## Mouse cecum polar metabolites: Western diet versus chow (negative ion mode)

Male C57BL/6J mice ate standard chow or a high-fat high-sucrose (Western) diet for 30 weeks from 8 weeks of age. Cecum was snap-frozen at cull and polar metabolites, including organic acids and nucleotides, were measured by targeted LC-MS/MS in negative ion mode. The cecum contains a large bacterial population, so both host and microbial metabolism contribute.

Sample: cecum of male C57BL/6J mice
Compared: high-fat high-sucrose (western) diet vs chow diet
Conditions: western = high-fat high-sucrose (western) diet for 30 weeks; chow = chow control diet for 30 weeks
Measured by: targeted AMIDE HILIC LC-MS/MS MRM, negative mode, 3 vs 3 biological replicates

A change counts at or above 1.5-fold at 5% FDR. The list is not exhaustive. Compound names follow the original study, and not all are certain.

Of 88 compounds compared, 6 were higher and 2 lower in “western” than in “chow”.

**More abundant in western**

| name | fold change | same direction in |
| --- | --- | --- |
| Phenylpyruvic acid | 7.1× | 3/3 |
| Pyruvic acid | 5.9× | 3/3 |
| Uracil | 3.7× | 3/3 |
| 3-Hydroxyanthranilic acid | 3.3× | 3/3 |
| Arachidonic acid | 2.6× | 3/3 |
| 4-Aminobenzoic acid | 2.4× | 3/3 |

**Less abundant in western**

| name | fold change | same direction in |
| --- | --- | --- |
| Inosine | 4.1× | 3/3 |
| NADH | 3× | 3/3 |

Phenylpyruvic acid and pyruvic acid rise most on the Western diet, together with uracil and 3-hydroxyanthranilic acid, a kynurenine-pathway intermediate. Inosine and NADH are lower; NADH is labile, so its level is sensitive to handling. Chow differs from the Western diet in fibre and other components besides fat and sucrose.